**Chemoreceptor mcpA (Methyl-accepting chemotaxis protein) (mcpA) in Gluconacetobacter diazotrophicus [A9HHE0]**

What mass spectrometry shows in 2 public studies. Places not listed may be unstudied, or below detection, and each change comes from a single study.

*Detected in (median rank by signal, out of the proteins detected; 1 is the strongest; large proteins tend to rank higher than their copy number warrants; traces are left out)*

cultured cells: #430 of 690 (1 study)

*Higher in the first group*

Gluconacetobacter diazotrophicus PAL5 cells grown to exponential phase | 2.5 mM CoCl2 vs untreated | 1.6-fold (n=3)
Gluconacetobacter diazotrophicus PAL5 cell cultures | 3.5 mM zinc chloride (12 h) vs untreated | 2.5-fold (n=3)